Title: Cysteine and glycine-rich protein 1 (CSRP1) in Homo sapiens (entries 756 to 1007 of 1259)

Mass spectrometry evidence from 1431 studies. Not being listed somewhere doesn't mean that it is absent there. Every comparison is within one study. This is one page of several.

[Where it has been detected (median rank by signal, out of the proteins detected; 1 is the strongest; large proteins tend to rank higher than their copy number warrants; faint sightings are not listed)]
medulloblastoma tumor | #3000 of 8300 (1 study)
urothelial tumor cells | #2000 of 3700 (1 study)
retinal pigment epithelium | #2800 of 7100 (1 study)
iPSC-derived neuronal cells | #2900 of 7600 (1 study)
embryoid bodies | #2900 of 7200 (1 study)
cancer cell lines | #2700 of 6600 (1 study)
dental plaque (microbial community with Homo sapiens) | #1700 of 2500 (1 study)
nasal epithelium ALI culture (Homo sapiens with Severe acute respiratory syndrome coronavirus 2) | #2300 of 4300 (1 study)
K029A cells | #2800 of 6600 (1 study)
NCI-H929 cells | #3200 of 8500 (1 study)
induced neurons | #2000 of 3300 (3 studies, 1800 to 2200)
nasal epithelium ALI culture | #2300 of 4300 (1 study)
skull bone marrow | #2300 of 4300 (1 study)
SF188 cells | #1800 of 2800 (1 study)
LP-1 cells | #3200 of 8100 (1 study)
cerebral organoids | #2900 of 6500 (4 studies, 1300 to 4200)
HAP1 cells | #3100 of 7100 (10 studies, middle half 2300 to 3700)
myocardium | #1900 of 2800 (1 study)
fibroblasts (Homo sapiens with Human betaherpesvirus 5) | #3100 of 6900 (1 study)
SK-N-BE(2) cells | #3000 of 6600 (2 studies, 2300 to 3700)
iPSC-derived retinal pigment epithelium | #3300 of 7600 (1 study)
cortical organoids | #2800 of 5400 (2 studies, 2500 to 3100)
JeKo-1 cells | #2800 of 5500 (1 study)
CD4+ CAR-T cells | #2700 of 5100 (1 study)
HFF cells infected with parasites (Toxoplasma gondii with Homo sapiens) | #2400 of 4000 (1 study)
teratoma | #2200 of 3400 (1 study)
COR-L24 cells | #3600 of 8500 (1 study)
patient-derived tumoroids | #3100 of 6600 (1 study)
differentiated neural progenitor cells | #3100 of 5900 (1 study)
SEM cells | #3700 of 8100 (1 study)
ChiPS4 cells | #2600 of 3900 (1 study)
JJN-3 cells | #3900 of 8400 (1 study)
MEL202 R625G-DEG cells | #3700 of 7900 (1 study)
OCI-Ly1 cells | #3800 of 7900 (1 study)
ME-1 cells | #3300 of 5800 (1 study)
iPSC-derived cardiomyocyte differentiation culture | #2900 of 4400 (1 study)
Mast97 cells | #4100 of 8700 (1 study)
Hep3B2.1-7 cells | #3500 of 6600 (1 study)
induced hepatocytes | #3400 of 5900 (1 study)
Flp-In T-REx 293 cells | #4000 of 8300 (1 study)
Huh7 xenograft tumor (Homo sapiens with Mus musculus) | #3000 of 4400 (1 study)
pelvis bone marrow | #3400 of 5500 (1 study)
pelvis | #3500 of 5400 (1 study)
skull | #3400 of 5100 (1 study)
embryonic stem cells | #4000 of 7200 (3 studies, 3000 to 4700)
293T cells | #4200 of 7600 (1 study)
293T cells (Homo sapiens with Severe acute respiratory syndrome coronavirus 2) | #4200 of 7600 (1 study)
SK-N-BE(2) cells (Homo sapiens with Human alphaherpesvirus 3) | #3600 of 5600 (1 study)
Huh7 cells (Homo sapiens with MERS coronavirus) | #4100 of 6900 (1 study)
Huh7 cells (Homo sapiens with SARS coronavirus) | #4000 of 6500 (1 study)
A-498 cells | #4300 of 7400 (1 study)
vertebra | #3900 of 5700 (1 study)
KM12L4a cells | #3900 of 5600 (1 study)
MAST109 cells | #4800 of 8700 (1 study)
vertebra bone marrow | #3800 of 5400 (1 study)
N/TERT-1 keratinocytes | #4500 of 6900 (1 study)
iPSC-derived dopaminergic neurons | #5300 of 8800 (1 study)
KCNR cells | #6000 of 8700 (1 study)

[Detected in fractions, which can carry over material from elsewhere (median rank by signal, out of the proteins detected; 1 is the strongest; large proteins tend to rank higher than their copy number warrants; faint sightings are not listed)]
aorta, heparin cation exchange peak | #28 of 1900 (1 study)
cancer-associated myofibroblasts, culture medium | #21 of 1000 (1 study)
aorta, anion exchange early peak | #43 of 1200 (1 study)
aorta, anion exchange late peak | #44 of 1200 (1 study)
aorta, whole extract | #48 of 1200 (1 study)
THP-1 macrophages, culture medium | #31 of 430 (1 study)
brain, extracellular matrix | #61 of 1200 (1 study)
iPSC-derived cardiac fibroblast matrix, decellularized extracellular matrix | #140 of 5700 (1 study)
pancreatic stellate cells, cell surface | #85 of 1800 (1 study)
brain white matter, myelin | #150 of 4600 (1 study)
brain, sarkosyl-insoluble fraction | #120 of 2500 (1 study)
HUVEC, culture medium | #150 of 3100 (1 study)
platelets, secretome | #120 of 1900 (1 study)
frontal cortex, sarkosyl-insoluble fraction | #110 of 1400 (2 studies, 58 to 160)
iPSC-derived astrocytes, extracellular vesicles | #180 of 3600 (1 study)
lung, soluble fraction | #150 of 2300 (1 study)
BEAS-2B cells, nucleus | #190 of 3600 (1 study)
blood serum, peptide fraction | #37 of 140 (1 study)
U2OS cells, mitochondrial membranes | #200 of 3600 (1 study)
appendix, lysosome-enriched fraction | #160 of 2100 (1 study)
MDS-L cells, nucleus | #190 of 2400 (1 study)
brain, total lysate | #130 of 1100 (1 study)
MDA-MB-231 cells, nucleus | #270 of 4600 (1 study)
bone marrow mesenchymal stem cells, culture medium | #120 of 870 (1 study)
frontal cortex, high-speed pellet | #140 of 1100 (1 study)
blood plasma, depleted of abundant proteins | #230 of 3000 (3 studies, 200 to 620)
iPSC-derived astrocytes, extracellular vesicles (Homo sapiens with JC polyomavirus) | #250 of 3600 (1 study)
spinal cord, insoluble fraction | #110 of 690 (1 study)
foreskin fibroblasts, cytoplasm | #340 of 5900 (1 study)
A549 cells, culture medium | #240 of 2900 (2 studies, 190 to 280)
16HBE14o- cells, microvesicles | #280 of 3800 (1 study)
HCC4018 cells, culture medium | #180 of 1500 (1 study)
engineered vascular tissue, ECM-enriched extract (guanidine) | #410 of 7800 (1 study)
frontal cortex, aggregate-depleted supernatant | #190 of 1500 (1 study)
stem cells from human exfoliated deciduous teeth, culture medium | #220 of 2100 (1 study)
OE21 cells, culture medium | #170 of 1200 (1 study)
HUVEC, extracellular matrix deposit | #200 of 1700 (1 study)
glioblastoma cells, culture medium | #240 of 2400 (1 study)
angular gyrus, Sarkosyl-soluble fraction | #330 of 4000 (1 study)
fibroblasts, mitochondria-enriched membranes | #290 of 3100 (1 study)
placenta, extracellular matrix | #180 of 1100 (1 study)
MDA-MB-231 cells, cytosol | #360 of 4200 (1 study)
dental pulp stem cells, culture medium | #270 of 2300 (1 study)
16HBE14o- cells, microvesicles (Homo sapiens with Mycobacteroides abscessus) | #390 of 4500 (1 study)
cerebral cortex, synaptoneurosomes | #430 of 5400 (1 study)
trophectoderm stem cells, nanovesicles | #270 of 2100 (1 study)
fibroblasts, nucleus | #490 of 6600 (1 study)
A549 cells, early endosomes (Homo sapiens with Influenza A virus) | #520 of 7400 (1 study)
HUVEC, extracellular vesicles (Homo sapiens with Zika virus) | #160 of 660 (1 study)
breast cancer cell lines, culture medium | #240 of 1500 (1 study)
BJ fibroblasts, protein aggregates | #250 of 1500 (1 study)
lung, insoluble fraction | #240 of 1400 (1 study)
white matter, extracellular vesicles | #390 of 3500 (1 study)
iPSC-derived motor neurons, synaptosomes | #380 of 3300 (1 study)
HIPEC cells, extracellular vesicles | #320 of 2200 (1 study)
fibroblasts, nucleus (Homo sapiens with Murine respirovirus) | #550 of 6600 (1 study)
PANC-1 cells, cell surface | #260 of 1400 (1 study)
3D bone model, culture medium | #330 of 2300 (1 study)
seminal plasma, extracellular vesicles | #330 of 2200 (1 study)
Ewing sarcoma xenograft tumors, plasma membrane (Homo sapiens with Mus musculus) | #300 of 1800 (1 study)
liver, RIPA-insoluble fraction | #280 of 1600 (1 study)
U2OS cells, mitochondria-enriched membranes | #440 of 3900 (1 study)
bone marrow mesenchymal stromal cells, culture medium | #310 of 1900 (1 study)
skin, cellular extract | #280 of 1500 (1 study)
hippocampus, lysis buffer extract | #480 of 4300 (1 study)
fibroblasts, culture medium | #260 of 1300 (1 study)
stomach, ultrafiltrate below 10 kDa | #300 of 1700 (1 study)
angular gyrus, sarkosyl-insoluble fraction | #640 of 7500 (1 study)
cingulate gyrus, sarkosyl-insoluble fraction | #240 of 1100 (1 study)
HS-5 cells, culture medium | #320 of 1900 (1 study)
pancreatic stellate cells, culture medium | #350 of 2100 (1 study)
Huh7 cells, cytoplasm | #570 of 5700 (1 study)
hippocampus, extracellular vesicles | #220 of 870 (1 study)
MCF-12F cells, mitochondria | #350 of 2100 (1 study)
cerebral cortex, synaptosomes | #220 of 840 (1 study)
HIPEC cells, extracellular vesicles (Homo sapiens with Human betaherpesvirus 5) | #370 of 2300 (1 study)
MCF10A cells, extracellular vesicles | #360 of 2100 (1 study)
platelets, extracellular vesicles | #230 of 810 (1 study)
MDA-MB-231 cells, membranes | #540 of 4300 (1 study)
U2OS cells, microtubule-enriched residue | #450 of 2800 (1 study)
engineered vascular tissue, soluble extract | #760 of 8100 (1 study)
adipose-derived mesenchymal stromal cells, culture medium | #520 of 3700 (2 studies, 200 to 830)
leukocyte- and platelet-rich fibrin, culture medium | #260 of 900 (1 study)
substantia nigra, neuromelanin granules | #360 of 1800 (1 study)
PANC-1 cells, culture medium | #470 of 2800 (1 study)
RPE1 cells, DNA-protein cross-links | #420 of 2200 (1 study)
mesenchymal stem cells, culture medium | #270 of 950 (1 study)
MIA PaCa-2 cells, cell surface | #340 of 1300 (1 study)
cerebral cortex, insoluble fraction | #320 of 1200 (1 study)
apoptotic bodies, extracellular vesicles | #440 of 2200 (1 study)
HBEC34-KT cells, culture medium | #360 of 1400 (1 study)
SW480 cells, culture medium | #590 of 3700 (2 studies, 570 to 620)
MDA-MB-231 cells, extracellular vesicles | #450 of 2100 (1 study)
LS1034 cells, culture medium | #750 of 5700 (1 study)
brain microvascular endothelial cells, extracellular vesicles | #540 of 2900 (1 study)
umbilical vein endothelial cells, mitochondria | #540 of 2900 (1 study)
NCI-H2081 cells, culture medium | #390 of 1400 (1 study)
umbilical vein endothelial cells, mitochondria (Homo sapiens with Acinetobacter baumannii) | #520 of 2600 (1 study)
induced pluripotent stem cells, culture medium | #410 of 1600 (1 study)
virions (Zaire ebolavirus with Homo sapiens) | #600 of 3300 (1 study)
pancreatic ductal adenocarcinoma cells, secretome | #590 of 3100 (1 study)
myotubes, culture medium | #530 of 2500 (1 study)
mesenchymal stromal cells, extracellular vesicles | #510 of 2200 (1 study)
iPSC-derived cardiomyocytes, culture medium | #430 of 1500 (1 study)
MEG-01 cells, secretome | #530 of 2300 (1 study)
HEK293F cells, microsomes | #660 of 3500 (1 study)
MCF7 cells, membrane and organelle fraction | #470 of 1800 (1 study)
colorectal cancer organoids, culture medium | #710 of 3700 (1 study)
pancreatic cancer cell lines, cell surface | #700 of 3600 (1 study)
virions (Human betaherpesvirus 5 with Homo sapiens) | #520 of 1800 (1 study)
trophectoderm stem cells, extracellular vesicles | #580 of 2300 (1 study)
cerebral cortex, sarkosyl-insoluble fraction | #530 of 1800 (1 study)
SiHa cells, cytoplasm | #580 of 2200 (1 study)
retina, lysis buffer extract | #840 of 4400 (1 study)
Caco-2 cells, culture medium | #590 of 2200 (1 study)
cancer-associated fibroblasts, culture medium | #830 of 4100 (1 study)
THP-1 cells, culture medium | #580 of 2000 (1 study)
MCF7 cells, extracellular vesicles | #670 of 2600 (1 study)
HNSCC cell lines, culture medium | #720 of 3000 (1 study)
HT-29 cells, culture medium | #610 of 2200 (1 study)
MDA-MB-231 cells, sheddome supernatant | #600 of 2100 (1 study)
spinal cord, synaptoneurosomes | #990 of 5500 (1 study)
blood plasma, extracellular vesicles | #690 of 2700 (2 studies, 650 to 730)
ASC52telo cells, extracellular vesicles | #810 of 3700 (1 study)
cerebral cortex, microvessels | #1000 of 6100 (1 study)
hippocampus, RIPA buffer extract | #890 of 4200 (1 study)
liver, low-speed pellet | #840 of 3600 (1 study)
liver, RIPA-soluble fraction | #660 of 2200 (1 study)
LAPC-4 cells, extracellular vesicles | #1100 of 5600 (1 study)
fibroblasts, organelles (Homo sapiens with Murine respirovirus) | #1200 of 6700 (1 study)
PC-3 cells, extracellular vesicles | #890 of 3600 (1 study)
MIA PaCa-2 cells, culture medium | #760 of 2600 (1 study)
vascular smooth muscle cells, extracellular vesicles | #950 of 3900 (1 study)
MDA-MB-231 cells, culture medium | #820 of 2800 (2 studies, 800 to 840)
SU-DHL-5 cells, chromatin | #920 of 3400 (1 study)
NBL-S cells, plasma membrane | #1100 of 4800 (1 study)
neuroblastoma xenograft, plasma membrane | #1000 of 4300 (1 study)
retina, RIPA buffer extract | #1100 of 4600 (1 study)
fibroblasts, cytosol | #1300 of 6100 (1 study)
fibroblasts, cytosol (Homo sapiens with Murine respirovirus) | #1300 of 5900 (1 study)
IMR-90 cells, insoluble fraction | #1500 of 7300 (1 study)
HEK293F cells, cytoplasm | #1300 of 5700 (1 study)
BEAS-2B cells, cytoplasm | #1100 of 3800 (1 study)
lung cancer cell lines, culture medium | #1100 of 4100 (1 study)
glioblastoma cells, mitochondria-associated membranes | #1600 of 7500 (1 study)
Jurkat cells, extracellular vesicles | #1200 of 4600 (1 study)
IMR-90 cells, soluble fraction | #1500 of 7100 (1 study)
SK-N-AS cells, plasma membrane | #1200 of 4400 (1 study)
NB-EBC1 cells, plasma membrane | #1400 of 5000 (1 study)
fibroblasts, organelles | #1700 of 6700 (1 study)
A549 cells, late endosomes (Homo sapiens with Influenza A virus) | #1900 of 7200 (1 study)

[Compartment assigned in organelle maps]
cytoplasm (UniProt gives nucleus) | MRC-5 cells, fibroblasts

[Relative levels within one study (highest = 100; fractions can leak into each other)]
thyroid cancer cells 100, central nervous system cancer cell lines 50, bone cancer cell lines 47, skin cancer cell lines 47, down to biliary tract cancer cell lines 11
RERF-LC-KJ cells 100, ABC-1 cells 52, PC-3 cells 17
HBMEC/ciB cells plasma membrane 100, hCMEC/D3 cells plasma membrane 90, HBMEC/ciB cells crude membranes 48, hCMEC/D3 cells crude membranes 45
SK-BR-3 cells 100, HCC1187 cells 62, HCC1954 cells 55, HCC1937 cells 50, down to BT-549 cells 30
BT-20 cells 100, SUM149PT cells 57, HCC1419 cells 47, HCC38 cells 44, down to CAL-51 cells 27
MDA-MB-453 cells 100, HCC1937 cells 97, MDA-MB-468 cells 85, MDA-MB-231 cells 79, down to HCC2157 cells 42
hepatic stellate cells 100, liver sinusoidal endothelial cells 43, Kupffer cells 20, hepatocytes 6
foreskin fibroblasts 100, embryoid bodies 16, induced pluripotent stem cells 14
HT-29 cells 100, RKO cells 66, induced pluripotent stem cells 43
foreskin fibroblasts 100, embryoid bodies 11, embryonic stem cells 8
foreskin fibroblasts 100, embryoid bodies 56, embryonic stem cells 24
ECRF24 cells 100, Caki-2 cells 33, Caki-1 cells 31, ACHN cells 24
TOM-1 cells cell surface 100, SUP-B15 cells cell surface 73, BV-173 cells cell surface 65
subcutis 100, dermis 15, epidermis 13, stratum corneum 11
U-937 cells 100, SET-2 cells 98, Kasumi-1 cells 84, HEL92.1.7 cells 83, down to NB4 cells 7
SH-4 cells 100, RPMI-7951 cells 62, SK-MEL-3 cells 49, A375 cells 32, down to G-361 cells 16
TALL-104 cells 100, TANOUE cells 84, COG-LL-402h cells 80, RPMI-8402 cells 80, down to SEM cells 16
TT cells 100, SU.86.86 cells 17, KYSE-270 cells 13, COR-L24 cells 4
foreskin fibroblasts 100, 2102Ep cells 18, embryonic stem cells 2
HFE cells 100, NUGC cells 64, MKN cells 40
iPSC-derived endothelial cells 100, HUVEC 74, induced pluripotent stem cells 2
fractions of trophectoderm stem cells: nanovesicles 100, whole 77, extracellular vesicles 43
CAL-33 cells 100, SK-N-AS cells 54, Jurkat cells 51, HEK293T cells 5
stromal vascular fraction 100, white adipose tissue 84, adipocytes 8
U2OS cells 100, RPE1 cells 91, HCT116 cells 18, HEK293T cells 4
SNU-387 cells 100, HLF cells 90, Huh7 cells 82, PH5CH hepatocytes 59, down to HuH-1 cells 3
SK-MEL-147 cells 100, BLM cells 59, MCF7 cells 56, SK-MEL-2 cells 39, down to K562 cells 4
U266 cells extracellular vesicles 100, MM.1S cells extracellular vesicles 31, H929 cells extracellular vesicles 29
cancer-associated fibroblasts culture medium 100, lung cancer cell lines culture medium 74, colorectal cancer cell lines culture medium 54, pancreatic cancer cell lines culture medium 45
AsPC-1 cells 100, PANC-1 cells 96, SW1990 cells 57, MIA PaCa-2 cells 34, down to Panc 10.05 cells 32
A549 cells 100, U2OS cells 73, GAMG cells 71, MCF7 cells 47, down to K562 cells 2
SNU-387 cells 100, HLF cells 91, Huh7 cells 84, PH5CH-LTm cells 62, down to HuH-1 cells 3
NCI-H1437 cells culture medium 100, NCI-H23 cells culture medium 92, NCI-H1975 cells culture medium 45
GIN31 cells 100, astrocytes 67, GIN8 cells 63, GIN28 cells 24
astrocytes membranes 100, GIN31 cells membranes 80, GIN8 cells membranes 68, GIN28 cells membranes 32
pancreatic stellate cells 100, PANC-1 and stellate cell co-culture 14, PANC-1 cells 7
pancreatic stellate cells 100, PANC-1 and stellate cell co-culture 26, PANC-1 cells 9
KURAMOCHI cells 100, OVSAHO cells 37, ES-2 cells 32, NIH:OVCAR-3 cells 22, down to JHOC-5 cells 11
gastric tumor stroma 100, gastric tumor tissue immune cells 11, gastric tumor tissue 6
MOLM-16 cells 100, NOMO-1 cells 66, K562 cells 12
MCF10A cells 100, MDA-MB-231 cells 61, BT-549 cells 32
fractions of aorta: heparin cation exchange peak 100, anion exchange late peak 50, whole extract 37